== Nme7 (Nucleoside diphosphate kinase homolog 7), Mus musculus ==

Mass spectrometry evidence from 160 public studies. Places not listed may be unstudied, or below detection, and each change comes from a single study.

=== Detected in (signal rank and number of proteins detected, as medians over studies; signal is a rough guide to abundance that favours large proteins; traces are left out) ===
- sperm; rank 930 of 4600 (2 studies, 470 to 1400)
- alveolar type 2 cells; rank 1100 of 3700 (1 study)
- testis; rank 1800 of 6600 (6 studies, 1300 to 4400)
- primary neurons; rank 2200 of 9200 (1 study)
- round spermatids; rank 2000 of 6100 (2 studies)
- cortical astrocytes; rank 2100 of 6500 (1 study)
- posterior presomitic mesoderm; rank 2200 of 7400 (1 study)
- subcutaneous adipose tissue; rank 2500 of 8700 (1 study)
- visceral adipose tissue; rank 2500 of 8700 (1 study)
- anterior presomitic mesoderm; rank 2400 of 7500 (1 study)
- somites; rank 2400 of 7500 (1 study)
- natural killer cells; rank 2100 of 4600 (1 study)
- embryo head; rank 2700 of 7400 (1 study)
- N9 microglia; rank 2600 of 6300 (1 study)
- NSC-34 cells; rank 2500 of 6300 (1 study)
- retinal progenitor cells; rank 2300 of 4700 (1 study)
- mIMCD3 cells; rank 2500 of 5400 (1 study)
- striatum; rank 2800 of 7000 (2 studies, 2200 to 3400)
- midbrain; rank 2400 of 5100 (1 study)
- podocytes; rank 3000 of 7400 (1 study)
- forebrain; rank 3100 of 7600 (1 study)
- head; rank 2800 of 5800 (1 study)
- CGR8 cells; rank 2900 of 6000 (1 study)
- embryo; rank 2800 of 5700 (1 study)
- B16-F10 cells; rank 3300 of 7400 (1 study)
- pancreatic epithelial cells; rank 2900 of 5400 (1 study)
- brown adipose tissue; rank 3600 of 7900 (1 study)
- glomeruli; rank 4000 of 9700 (1 study)
- fetal liver HSPCs; rank 2500 of 3800 (1 study)
- astrocytes; rank 3400 of 6800 (2 studies, 3100 to 3700)
- neocortex; rank 3000 of 5100 (1 study)
- embryonic stem cells; rank 3100 of 5300 (15 studies, middle half 3000 to 3400)
- BMA3.1A7 cells; rank 3200 of 5500 (1 study)
- cerebellum; rank 3200 of 5500 (1 study)
- spinal cord stem cell cultures; rank 3800 of 7700 (1 study)
- hippocampus; rank 3700 of 6700 (5 studies, 820 to 5300)
- spermatogonia; rank 3800 of 7300 (1 study)
- MIN6 cells; rank 4100 of 8300 (1 study)
- NIH-3T3 cells; rank 3700 of 6800 (1 study)
- cortical neurons; rank 3800 of 6900 (3 studies, 3500 to 4800)
- naive CD4+ T cells; rank 3100 of 4500 (1 study)
- CD8+ T cells; rank 3800 of 6800 (7 studies, 2900 to 4600)
- Th2 cells; rank 3900 of 7200 (1 study)
- immortalized bone marrow-derived macrophages; rank 3500 of 5700 (2 studies, 3100 to 3900)
- thalamus; rank 4300 of 8800 (1 study)
- pluripotent stem cells; rank 3900 of 7000 (1 study)
- embryonic cerebral cortex; rank 3600 of 6200 (2 studies, 2900 to 4400)
- lung; rank 4100 of 7900 (7 studies, 2800 to 4700)
- thymus; rank 4200 of 8000 (1 study)
- C2C12 cells; rank 3600 of 6100 (2 studies, 2300 to 5000)
- fibroblasts; rank 4200 of 7900 (1 study)
- gastruloids; rank 3500 of 5500 (1 study)
- RAW264.7 cells; rank 3700 of 6200 (1 study)
- blood progenitor cells; rank 4300 of 8300 (1 study)
- spinal cord macrophages; rank 4300 of 8400 (1 study)
- microglia; rank 4000 of 7200 (4 studies, 3800 to 5300)
- neuroblastoma tumor; rank 4300 of 8200 (2 studies, 4000 to 4600)
- retina; rank 4100 of 7300 (1 study)
- AML12 cells; rank 3700 of 5800 (2 studies, 2600 to 4700)
- cerebral cortex; rank 4300 of 7700 (2 studies, 4000 to 4600)
- E0771 cells; rank 3800 of 6000 (1 study)
- spinal cord neural stem cells; rank 3600 of 5400 (1 study)
- spermatocytes; rank 4100 of 7000 (1 study)
- ML-1 cells; rank 4100 of 7000 (1 study)
- bone marrow-derived macrophages; rank 4200 of 7100 (2 studies, 3600 to 4800)
- MEF cells; rank 3600 of 5100 (1 study)
- cortex; rank 4100 of 6700 (1 study)
- pancreas; rank 4500 of 7900 (1 study)
- large intestine; rank 4300 of 7300 (1 study)
- embryonic fibroblasts; rank 4200 of 6900 (10 studies, middle half 3900 to 4800)
- hypothalamus; rank 4100 of 6600 (2 studies, 3800 to 4500)
- muscle stem cells; rank 4200 of 6900 (1 study)
- T cells; rank 4300 of 6800 (2 studies, 3700 to 4800)
- spleen; rank 4600 of 7900 (4 studies, 3800 to 5500)
- ovary; rank 4600 of 7900 (1 study)
- Hepa 1-6 cells; rank 4600 of 7800 (1 study)
- gonadal adipose tissue; rank 4200 of 6400 (1 study)
- CD4+ T cells; rank 4400 of 7100 (6 studies, 3300 to 4900)
- brain; rank 4600 of 7600 (8 studies, middle half 4000 to 5000)
- B cells; rank 4500 of 7000 (2 studies, 4300 to 4600)
- kidney glomerulus; rank 5000 of 8800 (1 study)
- thoracic aorta; rank 4800 of 7900 (1 study)
- liver; rank 5100 of 8700 (4 studies, 4900 to 5500)
- kidney tubules; rank 4400 of 6600 (1 study)
- liver sinusoidal endothelial cells; rank 4500 of 6500 (1 study)
- cultured microglia; rank 4700 of 7000 (1 study)
- stomach; rank 4700 of 7100 (1 study)
- BV-2 cells; rank 5100 of 8100 (1 study)
- lung fibroblasts; rank 4700 of 7100 (1 study)
- Neuro-2a cells; rank 4800 of 7200 (2 studies, 4500 to 5100)
- kidney; rank 5300 of 8200 (3 studies, 2800 to 5500)
- IMG microglial cells; rank 5200 of 7700 (2 studies, 4900 to 5500)
- colon epithelial cells; rank 5200 of 7700 (1 study)
- colon; rank 5800 of 9400 (2 studies, 5200 to 6400)
- dorsal root ganglion; rank 5800 of 8800 (2 studies, 5500 to 6200)

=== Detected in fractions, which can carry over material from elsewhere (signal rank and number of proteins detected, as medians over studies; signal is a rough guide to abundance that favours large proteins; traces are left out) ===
- embryonic stem cells, chromatin; rank 1300 of 7900 (1 study)

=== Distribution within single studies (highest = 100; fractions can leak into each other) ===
- fractions of neural stem cells: cytosol 100, whole 57, nucleus 29

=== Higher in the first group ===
- Ant2 knockout vs wild type — CD8 T cells from spleen of mice — quantified only in Ant2 knockout (n=5)
- XO vs XX wild type — female 1.8 XX mouse embryonic stem cells — 1.5x (n=6)
- wild-type LSD1 rescue vs Lsd1 knockout — mouse CCE embryonic stem cells — 1.3x (n=4)
- catalytic-mutant LSD1 (A540E/K662A) rescue vs Lsd1 knockout — mouse CCE embryonic stem cells — 1.4x (n=4)
- 96 h vs 0 h — mouse embryonic stem cell-derived gastruloids — 1.6x (n=3)
- 120 h vs 0 h — mouse embryonic stem cell-derived gastruloids — 1.6x (n=3)
- hepatocyte-specific Atg7 knockout vs control — cytoplasmic fraction of livers from 3-month-old C57BL/6 mice — 5x
- cerulein-induced acute pancreatitis vs sham — pancreas of mice — 1.6x (n=6)
- Psmb7 knockout vs ROSA control knockout, untreated — RAW264.7-Dox-Cas9 mouse macrophage cells with Cas9 induced by doxycycline — 1.6x (n=3)
- Psmb7 knockout vs ROSA control knockout, both stimulated with LPS — RAW264.7-Dox-Cas9 mouse macrophage cells with Cas9 induced by doxycycline — 1.6x (n=3)
- early pachytene vs zygotene spermatocytes — sorted male germ cells from mouse testis — 1.6x (n=3)

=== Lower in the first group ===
- activated vs naive — primary B cells from mouse lymph nodes — 1.5x (n=3)
- anti-CD40 + IL-4 (40 h) vs naive — B cells purified from lymph nodes of adult C57BL/6 mice — 2.3x (n=3)
- anti-IgM (40 h) vs naive — B cells purified from lymph nodes of adult C57BL/6 mice — 1.6x (n=3)
- anti-IgM + anti-CD40 + IL-4 (40 h) vs naive — B cells purified from lymph nodes of adult C57BL/6 mice — 1.6x (n=3)
- anti-IgM + IL-4 (40 h) vs naive — B cells purified from lymph nodes of adult C57BL/6 mice — 1.7x (n=3)
- Clpp knockout vs control, both with non-targeting siRNA — immortalized mouse embryonic fibroblasts — quantified only in control (n=3)
- Clpp knockout plus Lonp1 knockdown vs control — immortalized mouse embryonic fibroblasts — quantified only in control (n=3)
- IL-4 and IL-33 vs untreated — cultured primary mouse mast cells — 1.9x (n=4)
- IgE, IL-4 and IL-33 vs untreated — cultured primary mouse mast cells — 2.2x (n=4)
- IFN-γ activation vs resting — phagosomes isolated from RAW264.7 mouse macrophages — 1.9x (n=3)
- Mov10l1 conditional knockout vs littermate control — testes of adult mice — 1.6x (n=5)

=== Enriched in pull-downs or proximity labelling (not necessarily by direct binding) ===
- AP-2 alpha immunoprecipitation vs control IgG immunoprecipitation — anti-AP-2 alpha and control IgG immunoprecipitates from cerebellum of 8-week-old wild-type mice — quantified only in AP-2 alpha IP (n=4)
- AP-2α pull-down vs control IgG — anti-AP-2α pull-downs from embryonic mouse telencephalon (cortex) lysates vs anti-IgG pull-downs from embryonic mouse telencephalon (cortex) lysates — quantified only in AP-2α pull-down (n=5)
- PSD95 intrabody-TurboID vs control TurboID, AppNL-G-F mice, 1 month — biotinylated proteins captured from hippocampal CA1 pyramidal neurons of mice — quantified only in APP 1m PSD95 (n=4)
- Anxa1-Cre APEX2 pull-down vs Cre-negative control, Lrrk2 G2019S vehicle — streptavidin pull-downs of APEX2-biotinylated proteins from the striatum of adult mice with Anxa1-Cre-targeted dopamine axons — quantified only in G2019S vehicle (n=3)
- Anxa1-Cre APEX2 pull-down vs Cre-negative control, Lrrk2 G2019S vehicle — streptavidin pull-downs of APEX2-biotinylated proteins from the substantia nigra pars compacta of adult mice with Anxa1-Cre-targeted dopamine neurons — quantified only in G2019S vehicle (n=3)

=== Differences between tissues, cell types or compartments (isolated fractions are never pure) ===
- kidney vs brain — Mus musculus — 1.4x lower (n=2)
- nucleus vs whole cell input — mouse neural stem cells — 1.9x lower (n=4)
- nucleus vs cytosol — mouse neural stem cells — 3.3x lower (n=4)

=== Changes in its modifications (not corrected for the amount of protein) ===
- S14 phosphorylation (Q9QXL8): Fgfr2 lacking exon 18 overexpression vs GFP — mouse NMuMG mammary epithelial cells stably expressing the indicated construct — 1.7x higher (n=4)